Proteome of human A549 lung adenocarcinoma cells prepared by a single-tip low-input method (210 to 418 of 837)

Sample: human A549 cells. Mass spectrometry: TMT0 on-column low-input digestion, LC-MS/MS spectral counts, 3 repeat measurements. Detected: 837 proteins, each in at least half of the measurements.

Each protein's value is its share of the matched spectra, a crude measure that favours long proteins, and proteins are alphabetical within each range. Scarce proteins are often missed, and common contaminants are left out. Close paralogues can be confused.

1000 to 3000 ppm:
gene	protein_name
APEX1	DNA repair nuclease/redox regulator APEX1
CACYBP	Calcyclin-binding protein
CALR	Calreticulin
CANX	Calnexin
CLIC1	Chloride intracellular channel protein 1
COPA	Coatomer subunit alpha
CPS1	Carbamoyl-phosphate synthase [ammonia], mitochondrial
DDX21	Nucleolar RNA helicase 2
EEF1D	Elongation factor 1-delta
EIF2S3	Eukaryotic translation initiation factor 2 subunit 3
EIF4G1	Eukaryotic translation initiation factor 4 gamma 1
ETFA	Electron transfer flavoprotein subunit alpha, mitochondrial
GART	Trifunctional purine biosynthetic protein adenosine-3
HADHA	Trifunctional enzyme subunit alpha, mitochondrial
HNRNPC	Heterogeneous nuclear ribonucleoproteins C1/C2
HNRNPH1	Heterogeneous nuclear ribonucleoprotein H
HNRNPM	Heterogeneous nuclear ribonucleoprotein M
IDH1	Isocitrate dehydrogenase [NADP] cytoplasmic
LRPPRC	Leucine-rich PPR motif-containing protein, mitochondrial
MAT2A	S-adenosylmethionine synthase isoform type-2
MYL6	Myosin light polypeptide 6
NACA	Nascent polypeptide-associated complex subunit alpha, muscle-specific form
PARK7	Parkinson disease protein 7
PLS3	Plastin-3
PRKDC	DNA-dependent protein kinase catalytic subunit
PRPS2	Ribose-phosphate pyrophosphokinase 2
PSMA4	Proteasome subunit alpha type-4
PSMC1	26S proteasome regulatory subunit 4
PSMC2	26S proteasome regulatory subunit 7
PSMC4	26S proteasome regulatory subunit 6B
PSMC6	26S proteasome regulatory subunit 10B
PSMD1	26S proteasome non-ATPase regulatory subunit 1
PSMD11	26S proteasome non-ATPase regulatory subunit 11
RPL11	Large ribosomal subunit protein uL5
RPL17	Large ribosomal subunit protein uL22
RPL24	Large ribosomal subunit protein eL24
RPL26	Large ribosomal subunit protein uL24
RPL27	Large ribosomal subunit protein eL27
RPL28	Large ribosomal subunit protein eL28
RPL31	Large ribosomal subunit protein eL31
RPL35A	Large ribosomal subunit protein eL33
RPS12	Small ribosomal subunit protein eS12
RPS14	Small ribosomal subunit protein uS11
RPS17	Small ribosomal subunit protein eS17
RPS24	Small ribosomal subunit protein eS24
RUVBL1	RuvB-like 1
S100A11	Protein S100-A11
S100A6	Protein S100-A6
SEPTIN9	Septin-9
SSB	Lupus La protein
TUBA4A	Tubulin alpha-4A chain
UGP2	UTP--glucose-1-phosphate uridylyltransferase
VDAC2	Non-selective voltage-gated ion channel VDAC2
YARS1	Tyrosine--tRNA ligase, cytoplasmic
YWHAE	14-3-3 protein epsilon

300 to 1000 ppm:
gene_name	protein_name
ACTR2	Actin-related protein 2
ACTR3	Actin-related protein 3
ADSS2	Adenylosuccinate synthetase isozyme 2
AHSA1	Activator of 90 kDa heat shock protein ATPase homolog 1
AIMP1	Aminoacyl tRNA synthase complex-interacting multifunctional protein 1
ALDOA	Fructose-bisphosphate aldolase A
APRT	Adenine phosphoribosyltransferase
ARF3	ADP-ribosylation factor 3
ARHGDIA	Rho GDP-dissociation inhibitor 1
ARPC2	Actin-related protein 2/3 complex subunit 2
ASPH	Aspartyl/asparaginyl beta-hydroxylase
ATP2A2	Sarcoplasmic/endoplasmic reticulum calcium ATPase 2
BANF1	Barrier-to-autointegration factor
CAPN2	Calpain-2 catalytic subunit
CAPRIN1	Caprin-1
CDK1	Cyclin-dependent kinase 1
CNDP2	Cytosolic non-specific dipeptidase
COPG1	Coatomer subunit gamma-1
CORO1C	Coronin-1C
CPLX2	Complexin-2
CRYZ	Quinone oxidoreductase
CS	Citrate synthase, mitochondrial
CSDE1	Cold shock domain-containing protein E1
CSE1L	Exportin-2
CSRP1	Cysteine and glycine-rich protein 1
CTPS1	CTP synthase 1
CTTN	Src substrate cortactin
DDX1	ATP-dependent RNA helicase DDX1
DDX39B	Spliceosome RNA helicase DDX39B
DLD	Dihydrolipoyl dehydrogenase, mitochondrial
DNAJA1	DnaJ homolog subfamily A member 1
DNAJB1	DnaJ homolog subfamily B member 1
DTYMK	Thymidylate kinase
DUT	Deoxyuridine 5'-triphosphate nucleotidohydrolase, mitochondrial
EDF1	Endothelial differentiation-related factor 1
EEF1B2	Elongation factor 1-beta
EIF2S1	Eukaryotic translation initiation factor 2 subunit 1
EIF2S2	Eukaryotic translation initiation factor 2 subunit 2
EIF3D	Eukaryotic translation initiation factor 3 subunit D
EIF3E	Eukaryotic translation initiation factor 3 subunit E
EIF3H	Eukaryotic translation initiation factor 3 subunit H
EIF3L	Eukaryotic translation initiation factor 3 subunit L
EIF4A3	Eukaryotic initiation factor 4A-III
EIF4B	Eukaryotic translation initiation factor 4B
EIF4H	Eukaryotic translation initiation factor 4H
EIF5	Eukaryotic translation initiation factor 5
EIF5B	Eukaryotic translation initiation factor 5B
ETF1	Eukaryotic peptide chain release factor subunit 1
ETFB	Electron transfer flavoprotein subunit beta
FARSB	Phenylalanine--tRNA ligase beta subunit
FBL	rRNA 2'-O-methyltransferase fibrillarin
FKBP3	Peptidyl-prolyl cis-trans isomerase FKBP3
FUBP1	Far upstream element-binding protein 1
GANAB	Neutral alpha-glucosidase AB
GLRX3	Glutaredoxin-3
GOT2	Aspartate aminotransferase, mitochondrial
HGD	Homogentisate 1,2-dioxygenase
HINT1	Adenosine 5'-monophosphoramidase HINT1
HNRNPAB	Heterogeneous nuclear ribonucleoprotein A/B
HNRNPD	Heterogeneous nuclear ribonucleoprotein D0
HNRNPL	Heterogeneous nuclear ribonucleoprotein L
IARS1	Isoleucine--tRNA ligase, cytoplasmic
IDH3A	Isocitrate dehydrogenase [NAD] subunit alpha, mitochondrial
ILF3	Interleukin enhancer-binding factor 3
IPO7	Importin-7
ITGB1	Integrin beta-1
KIF5B	Kinesin-1 heavy chain
LARS1	Leucine--tRNA ligase, cytoplasmic
LGALS1	Galectin-1
LRRC59	Leucine-rich repeat-containing protein 59
MACROH2A1	Core histone macro-H2A.1
MAP4	Microtubule-associated protein 4
MAPRE1	Microtubule-associated protein RP/EB family member 1
MARS1	Methionine--tRNA ligase, cytoplasmic
MSN	Moesin
MYOF	Myoferlin
NAA15	N-alpha-acetyltransferase 15, NatA auxiliary subunit
NAP1L1	Nucleosome assembly protein 1-like 1
NPEPPS	Puromycin-sensitive aminopeptidase
PAFAH1B1	Platelet-activating factor acetylhydrolase IB subunit beta
PCBP2	Poly(rC)-binding protein 2
PEBP1	Phosphatidylethanolamine-binding protein 1
PFDN2	Prefoldin subunit 2
PHB2	Prohibitin-2
PNP	Purine nucleoside phosphorylase
PPA1	Inorganic pyrophosphatase
PPP1CB	Serine/threonine-protein phosphatase PP1-beta catalytic subunit
PPP2R1A	Serine/threonine-protein phosphatase 2A 65 kDa regulatory subunit A alpha isoform
PRDX5	Peroxiredoxin-5, mitochondrial
PSAT1	Phosphoserine aminotransferase
PSMB1	Proteasome subunit beta type-1
PSMB4	Proteasome subunit beta type-4
PSMB5	Proteasome subunit beta type-5
PSMB6	Proteasome subunit beta type-6
PSMB7	Proteasome subunit beta type-7
PSMC3	26S proteasome regulatory subunit 6A
PSMC5	26S proteasome regulatory subunit 8
PSMD12	26S proteasome non-ATPase regulatory subunit 12
PSMD13	26S proteasome non-ATPase regulatory subunit 13
PSMD2	26S proteasome non-ATPase regulatory subunit 2
PSMD3	26S proteasome non-ATPase regulatory subunit 3
PTBP1	Polypyrimidine tract-binding protein 1
PYGL	Glycogen phosphorylase, liver form
QARS1	Glutamine--tRNA ligase
RAB1A	Ras-related protein Rab-1A
RAD23B	UV excision repair protein RAD23 homolog B
RANBP1	Ran-specific GTPase-activating protein
RBMX	RNA-binding motif protein, X chromosome
RHOA	Transforming protein RhoA
RNH1	Ribonuclease inhibitor
RPL18	Large ribosomal subunit protein eL18
RPL19	Large ribosomal subunit protein eL19
RPL21	Large ribosomal subunit protein eL21
RPL22	Large ribosomal subunit protein eL22
RPL32	Large ribosomal subunit protein eL32
RPL34	Large ribosomal subunit protein eL34
RPL35	Large ribosomal subunit protein uL29
RPL36	Large ribosomal subunit protein eL36
RPL36A	Large ribosomal subunit protein eL42
RPL37A	Large ribosomal subunit protein eL43
RPL38	Large ribosomal subunit protein eL38
RPLP2	Large ribosomal subunit protein P2
RPS15	Small ribosomal subunit protein uS19
RPS20	Small ribosomal subunit protein uS10
RPS26	Small ribosomal subunit protein eS26
RPS28	Small ribosomal subunit protein eS28
RRM1	Ribonucleoside-diphosphate reductase large subunit
RUVBL2	RuvB-like 2
S100A4	Protein S100-A4
SEPTIN2	Septin-2
SERPINB1	Leukocyte elastase inhibitor
SET	Protein SET
SORD	Sorbitol dehydrogenase
SQSTM1	Sequestosome-1
ST13	Hsc70-interacting protein
STMN1	Stathmin
STRAP	Serine-threonine kinase receptor-associated protein
SUMO2	Small ubiquitin-related modifier 2
TAGLN2	Transgelin-2
TBCA	Tubulin-specific chaperone A
TMED10	Transmembrane emp24 domain-containing protein 10
TMSB4X	Thymosin beta-4
TPM2	Tropomyosin beta chain
TPM3	Tropomyosin alpha-3 chain
TRAP1	Heat shock protein 75 kDa, mitochondrial
UBA2	SUMO-activating enzyme subunit 2
UCHL1	Ubiquitin carboxyl-terminal hydrolase isozyme L1
USP5	Ubiquitin carboxyl-terminal hydrolase 5
WARS1	Tryptophan--tRNA ligase, cytoplasmic
WDR1	WD repeat-containing protein 1
XPO1	Exportin-1
YBX3	Y-box-binding protein 3
YWHAG	14-3-3 protein gamma
YWHAQ	14-3-3 protein theta